rlmN (Dual-specificity RNA methyltransferase RlmN), Zymomonas mobilis

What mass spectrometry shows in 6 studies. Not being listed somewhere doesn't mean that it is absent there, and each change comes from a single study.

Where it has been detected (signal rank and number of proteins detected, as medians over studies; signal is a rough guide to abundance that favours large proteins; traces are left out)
cultured cells	no. 510 of 1500 (6 studies, 410 to 690)

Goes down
Zymomonas mobilis ZM4 cultures in minimal glucose medium; oxygen exposure for 120 min vs anaerobic time zero: 1.6-fold (n=3)
cell pellets of Zymomonas mobilis ZM4 expressing Caulobacter crescentus glycosyl hydrolase GH3; cellobiose-adapted growth vs glucose growth: 2.2-fold (n=3)
Zymomonas mobilis ZM4 cells grown in rich medium with glucose; aerobic vs anaerobic growth, rich medium, stationary phase: 2.7-fold (n=3)
anaerobic minimal-medium cultures of Zymomonas mobilis ZM4 grown on glucose; 6 h vs first sample during ammonium-limited shift to N2 fixation: 1.8-fold (n=3)